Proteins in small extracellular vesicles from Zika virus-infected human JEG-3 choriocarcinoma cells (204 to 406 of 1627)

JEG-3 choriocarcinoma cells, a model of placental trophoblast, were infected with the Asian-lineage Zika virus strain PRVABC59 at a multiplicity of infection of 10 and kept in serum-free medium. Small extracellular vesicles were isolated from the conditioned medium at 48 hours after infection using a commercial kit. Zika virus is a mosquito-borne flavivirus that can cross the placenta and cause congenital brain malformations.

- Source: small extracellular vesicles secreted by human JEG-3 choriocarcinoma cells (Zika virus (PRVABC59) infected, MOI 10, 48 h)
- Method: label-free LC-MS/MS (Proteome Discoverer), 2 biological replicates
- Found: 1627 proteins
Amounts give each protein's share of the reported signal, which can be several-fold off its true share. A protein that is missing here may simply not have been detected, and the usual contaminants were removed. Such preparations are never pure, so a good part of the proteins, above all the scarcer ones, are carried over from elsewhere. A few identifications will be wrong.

204. MDH2 [P40926] — 0.094%, annotated in: mitochondrion
205. TUBA4A [P68366] — 0.094%, annotated in: cytoplasm and cytoskeleton
206. HMGB1 [Q5T7C4] — 0.094%
207. ACTR3 [P61158] — 0.093%, annotated in: cytoplasm and cytoskeleton
208. SEMA7A [O75326] — 0.093%, annotated in: cell membrane
209. H3-3A [P84243] — 0.093%, annotated in: nucleus and chromosome
210. IGF2R [P11717] — 0.093%, annotated in: Golgi and endosome membrane
211. PPT1 [P50897] — 0.091%, annotated in: lysosome and secreted
212. LGALS3BP [Q08380] — 0.09%, annotated in: secreted and extracellular space
213. IDH1 [O75874] — 0.09%, annotated in: cytoplasm and cytosol
214. YWHAH [Q04917] — 0.089%
215. SEPTIN2 [Q15019] — 0.089%, annotated in: cytoplasm and cytoskeleton
216. ARF3 [P61204] — 0.088%, annotated in: Golgi and cytoplasm
217. SDCBP [G5EA09] — 0.088%
218. PFAS [O15067] — 0.087%, annotated in: cytoplasm
219. ATP6AP1 [Q15904] — 0.085%, annotated in: endoplasmic reticulum and cytoplasmic vesicle
220. EIF4G1 [E7EX73] — 0.084%
221. IPO7 [O95373] — 0.084%, annotated in: cytoplasm and nucleus
222. TIMP2 [P16035] — 0.084%, annotated in: secreted
223. LGMN [Q99538] — 0.082%, annotated in: lysosome
224. TPM4 [P67936] — 0.08%, annotated in: cytoplasm and cytoskeleton
225. CTSA [P10619] — 0.079%, annotated in: lysosome
226. ATP6AP2 [A0A1B0GVW0] — 0.078%
227. PPA1 [Q15181] — 0.077%, annotated in: cytoplasm
228. S100P [P25815] — 0.077%, annotated in: nucleus and cytoplasm
229. NIBAN2 [Q96TA1] — 0.077%, annotated in: cytoplasm and cytosol
230. GBA1 [P04062] — 0.077%, annotated in: lysosome
231. DIAPH1 [O60610] — 0.077%, annotated in: cell membrane and cell projection
232. SNX2 [O60749] — 0.077%, annotated in: early endosome membrane and cell projection
233. ERP44 [Q9BS26] — 0.076%, annotated in: endoplasmic reticulum
234. API5 [Q9BZZ5] — 0.075%, annotated in: nucleus and cytoplasm
235. VPS35 [Q96QK1] — 0.075%, annotated in: cytoplasm and membrane
236. DSTN [P60981] — 0.074%
237. YWHAG [P61981] — 0.074%, annotated in: cytoplasm and cytosol
238. CLIC4 [Q9Y696] — 0.073%, annotated in: cytoplasm and cytoskeleton
239. PCBP2 [Q15366] — 0.073%, annotated in: nucleus and cytoplasm
240. RPSA [P08865] — 0.073%, annotated in: cell membrane and cytoplasm
241. PXDN [Q92626] — 0.072%, annotated in: secreted and extracellular space
242. ARHGDIA [P52565] — 0.072%, annotated in: cytoplasm
243. HARS1 [P12081] — 0.072%, annotated in: cytoplasm
244. CD55 [H7BY55] — 0.071%
245. CLU [P10909] — 0.071%, annotated in: secreted and cytoplasm
246. SFPQ [P23246] — 0.071%, annotated in: nucleus and cytoplasm
247. NACA [H0YHX9] — 0.071%
248. B2M [P61769] — 0.071%, annotated in: secreted and cell surface
249. FUBP1 [Q96AE4] — 0.07%, annotated in: nucleus
250. CNDP2 [Q96KP4] — 0.07%, annotated in: cytoplasm
251. RARS1 [P54136] — 0.07%, annotated in: cytoplasm and cytosol
252. AHNAK [Q09666] — 0.07%, annotated in: nucleus
253. EIF2S1 [P05198] — 0.07%, annotated in: cytoplasm and stress granule
254. SDC4 [P31431] — 0.07%, annotated in: membrane and secreted
255. CANX [A0A7P0TAE9] — 0.069%
256. ILF2 [B4DY09] — 0.069%
257. MYH9 [P35579] — 0.069%, annotated in: cytoplasm and cytoskeleton
258. HDGF [P51858] — 0.069%, annotated in: nucleus and cytoplasm
259. COL12A1 [Q99715] — 0.069%, annotated in: secreted and extracellular space
260. PPP4R3A [Q6IN85] — 0.069%, annotated in: cytoplasm and cytoskeleton
261. FDPS [P14324] — 0.068%, annotated in: cytoplasm
262. ARPC2 [O15144] — 0.068%, annotated in: cytoplasm and cytoskeleton
263. PSMB5 [P28074] — 0.068%, annotated in: cytoplasm and nucleus
264. PLTP [P55058] — 0.067%, annotated in: secreted and nucleus
265. RPS27A [P62979] — 0.067%, annotated in: cytoplasm and nucleus
266. SLC39A10 [Q9ULF5] — 0.067%, annotated in: cell membrane and apical cell membrane
267. PSMA4 [P25789] — 0.066%, annotated in: cytoplasm and nucleus
268. CGA [P01215] — 0.066%, annotated in: secreted
269. VLDLR [P98155] — 0.066%, annotated in: cell membrane and membrane
270. PSMA5 [P28066] — 0.066%, annotated in: cytoplasm and nucleus
271. WDR11 [Q9BZH6] — 0.065%, annotated in: cytoplasm and cytoskeleton
272. SPINT1 [O43278] — 0.065%, annotated in: secreted and cytoplasm
273. ERP29 [P30040] — 0.065%, annotated in: endoplasmic reticulum and melanosome
274. SIL1 [Q9H173] — 0.065%, annotated in: endoplasmic reticulum
275. TNPO1 [Q92973] — 0.065%, annotated in: cytoplasm and nucleus
276. LTBP1 [Q14766] — 0.065%, annotated in: secreted and extracellular space
277. LMNB1 [P20700] — 0.065%, annotated in: nucleus
278. PYGL [P06737] — 0.064%, annotated in: cytoplasm and cytosol
279. NPC2 [P61916] — 0.064%, annotated in: secreted and endoplasmic reticulum
280. TPP1 [O14773] — 0.064%, annotated in: lysosome and melanosome
281. ANXA2 [P07355] — 0.064%, annotated in: secreted and extracellular space
282. ETF1 [B7Z7P8] — 0.064%
283. HK2 [P52789] — 0.062%, annotated in: mitochondrion and cytoplasm
284. PHGDH [O43175] — 0.061%
285. MYL6 [B7Z6Z4] — 0.061%
286. U2AF2 [P26368] — 0.06%, annotated in: nucleus
287. ILF3 [Q12906] — 0.06%, annotated in: nucleus and nucleolus
288. CTH [P32929] — 0.06%, annotated in: cytoplasm
289. DHX9 [Q08211] — 0.06%, annotated in: nucleus and nucleoplasm
290. GPC1 [P35052] — 0.06%, annotated in: cell membrane and endosome
291. AKAP13 [Q12802] — 0.06%, annotated in: cytoplasm and cytosol
292. SLC3A2 [F5GZS6] — 0.059%
293. HYOU1 [Q9Y4L1] — 0.059%, annotated in: endoplasmic reticulum
294. PSMA2 [P25787] — 0.059%, annotated in: cytoplasm and nucleus
295. GSN [A0A0A0MT01] — 0.058%
296. GLRX3 [O76003] — 0.057%, annotated in: cytoplasm and cytosol
297. PSMB7 [Q99436] — 0.057%, annotated in: cytoplasm and nucleus
298. DDX17 [A0A5H1ZRQ2] — 0.057%
299. RCC2 [Q9P258] — 0.056%, annotated in: nucleus and nucleolus
300. TIGAR [Q9NQ88] — 0.056%, annotated in: cytoplasm and nucleus
301. PGM1 [P36871] — 0.055%, annotated in: cytoplasm
302. CA2 [P00918] — 0.055%, annotated in: cytoplasm and cell membrane
303. RDX [A0A2R8Y5S7] — 0.055%
304. HSPD1 [P10809] — 0.055%, annotated in: mitochondrion
305. ISOC1 [Q96CN7] — 0.055%
306. NEU1 [Q99519] — 0.055%, annotated in: lysosome and cell membrane
307. G3BP1 [Q13283] — 0.054%, annotated in: cytoplasm and cytosol
308. PRSS22 [Q9GZN4] — 0.054%, annotated in: secreted
309. ITM2B [A0A3B3IUC0] — 0.053%
310. MTAP [Q13126] — 0.053%, annotated in: cytoplasm and nucleus
311. ERAP1 [Q9NZ08] — 0.053%, annotated in: endoplasmic reticulum
312. FSTL3 [O95633] — 0.053%, annotated in: secreted and nucleus
313. UBE2N [P61088] — 0.052%, annotated in: nucleus and cytoplasm
314. RPS12 [P25398] — 0.052%, annotated in: cytoplasm and nucleus
315. XRCC5 [P13010] — 0.052%, annotated in: nucleus and nucleolus
316. COL9A3 [Q14050] — 0.052%, annotated in: secreted and extracellular space
317. RBMX [H3BT71] — 0.052%
318. EIF3B [P55884] — 0.051%, annotated in: cytoplasm and stress granule
319. PSMB1 [P20618] — 0.051%, annotated in: cytoplasm and nucleus
320. PRKCSH [K7ELL7] — 0.051%
321. PSMB4 [P28070] — 0.05%, annotated in: cytoplasm and nucleus
322. PSMB3 [P49720] — 0.05%, annotated in: cytoplasm and nucleus
323. SSB [P05455] — 0.05%, annotated in: nucleus
324. VWA1 [Q6PCB0] — 0.05%, annotated in: secreted and extracellular space
325. NAMPT [A0A7P0T9I9] — 0.05%
326. RNH1 [P13489] — 0.049%, annotated in: cytoplasm and nucleus
327. VAT1 [Q99536] — 0.049%, annotated in: cytoplasm and mitochondrion
328. KRT7 [P08729] — 0.049%, annotated in: cytoplasm
329. BCAM [A0A087WXM8] — 0.049%
330. EIF5B [O60841] — 0.049%, annotated in: cytoplasm
331. G6PD [P11413] — 0.048%, annotated in: cytoplasm and cytosol
332. PRMT1 [E9PKG1] — 0.048%
333. ADH5 [P11766] — 0.048%, annotated in: cytoplasm
334. SQSTM1 [Q13501] — 0.048%, annotated in: cytoplasmic vesicle and autophagosome
335. HSPE1 [P61604] — 0.047%, annotated in: mitochondrion
336. HEXA [P06865] — 0.047%, annotated in: lysosome
337. APEH [P13798] — 0.047%, annotated in: cytoplasm
338. DNM1L [O00429] — 0.047%, annotated in: cytoplasm and cytosol
339. BZW2 [Q9Y6E2] — 0.047%, annotated in: cytoplasm
340. SEPTIN11 [D6RER5] — 0.046%
341. LIN28B [A0A1B0GVD3] — 0.046%
342. GGH [Q92820] — 0.046%, annotated in: secreted and extracellular space
343. AP2B1 [P63010] — 0.045%, annotated in: cell membrane and membrane
344. HNRNPR [O43390] — 0.045%, annotated in: nucleus and microsome
345. PFN1 [P07737] — 0.045%, annotated in: cytoplasm and cytoskeleton
346. CTSB [P07858] — 0.045%, annotated in: lysosome and melanosome
347. CTPS1 [P17812] — 0.045%, annotated in: cytoplasm and cytosol
348. PTGES3 [A0A087WYT3] — 0.044%
349. PSMB2 [P49721] — 0.044%, annotated in: cytoplasm and nucleus
350. MXRA8 [Q9BRK3] — 0.044%, annotated in: cell membrane and cell junction
351. KPNA2 [P52292] — 0.043%, annotated in: cytoplasm and nucleus
352. MANF [P55145] — 0.043%, annotated in: secreted and endoplasmic reticulum
353. TPT1 [Q5W0H4] — 0.043%
354. CLSTN1 [O94985] — 0.043%, annotated in: postsynaptic cell membrane and endoplasmic reticulum
355. ACTR2 [P61160] — 0.043%, annotated in: cytoplasm and cytoskeleton
356. QPRT [Q15274] — 0.042%
357. EEF1D [P29692] — 0.042%, annotated in: nucleus
358. STMN1 [P16949] — 0.042%, annotated in: cytoplasm and cytoskeleton
359. RBBP4 [Q09028] — 0.042%, annotated in: nucleus and chromosome
360. PDLIM1 [O00151] — 0.042%, annotated in: cytoplasm and cytoskeleton
361. EPRS1 [P07814] — 0.042%, annotated in: cytoplasm and cytosol
362. JUP [P14923] — 0.042%, annotated in: cell junction and adherens junction
363. GSPT1 [P15170] — 0.041%
364. HNRNPF [P52597] — 0.041%, annotated in: nucleus and nucleoplasm
365. USP14 [P54578] — 0.041%, annotated in: cytoplasm and cell membrane
366. PTPN11 [Q06124] — 0.041%, annotated in: cytoplasm and nucleus
367. NAP1L1 [H0YIV4] — 0.041%
368. EIF3A [Q14152] — 0.041%, annotated in: cytoplasm
369. AP2A1 [O95782] — 0.041%, annotated in: cell membrane and membrane
370. PSMA1 [P25786] — 0.041%, annotated in: cytoplasm and nucleus
371. SPARC [P09486] — 0.04%, annotated in: secreted and extracellular space
372. GNS [P15586] — 0.04%, annotated in: lysosome
373. LAMB2 [P55268] — 0.04%, annotated in: secreted and extracellular space
374. RPL10A [P62906] — 0.04%, annotated in: cytoplasm
375. RANGAP1 [P46060] — 0.04%, annotated in: cytoplasm and nucleus
376. GRN [P28799] — 0.039%, annotated in: secreted and lysosome
377. NUDC [Q9Y266] — 0.039%, annotated in: cytoplasm and cytoskeleton
378. HSPG2 [P98160] — 0.039%, annotated in: secreted and extracellular space
379. OLA1 [Q9NTK5] — 0.039%, annotated in: cytoplasm and nucleus
380. XRCC6 [B1AHC9] — 0.039%
381. CHID1 [Q9BWS9] — 0.039%, annotated in: secreted and lysosome
382. SF3B3 [Q15393] — 0.039%, annotated in: nucleus
383. LDHA [P00338] — 0.038%, annotated in: cytoplasm
384. HINT1 [P49773] — 0.038%, annotated in: cytoplasm and nucleus
385. COL4A1 [P02462] — 0.038%, annotated in: secreted and extracellular space
386. SYNPO [Q8N3V7] — 0.037%, annotated in: cytoplasm and cytoskeleton
387. EIF3L [Q9Y262] — 0.037%, annotated in: cytoplasm
388. ALAD [P13716] — 0.037%, annotated in: cytoplasm and cytosol
389. NME1 [P15531] — 0.037%, annotated in: cytoplasm and nucleus
390. HNRNPU [Q00839] — 0.036%, annotated in: nucleus and chromosome
391. COPE [O14579] — 0.036%, annotated in: cytoplasm and Golgi
392. DYNC1H1 [A0A7P0T9C4] — 0.035%
393. CBX3 [Q13185] — 0.035%, annotated in: nucleus
394. EFHD2 [Q96C19] — 0.035%, annotated in: membrane raft
395. NID1 [P14543] — 0.035%, annotated in: secreted and extracellular space
396. RANBP1 [P43487] — 0.035%
397. SERPINE1 [P05121] — 0.035%, annotated in: secreted
398. DARS1 [P14868] — 0.035%, annotated in: cytoplasm and cytosol
399. PSMA3 [P25788] — 0.035%, annotated in: cytoplasm and nucleus
400. BTF3 [A0A7I2YQL2] — 0.035%
401. C4A [A0A140TA32] — 0.035%
402. GMPS [P49915] — 0.035%, annotated in: cytoplasm and cytosol
403. ADSS2 [P30520] — 0.035%, annotated in: cytoplasm and mitochondrion
404. PUF60 [A0A0J9YYL3] — 0.035%
405. GLB1 [P16278] — 0.034%, annotated in: lysosome and cytoplasm
406. ANXA5 [P08758] — 0.034%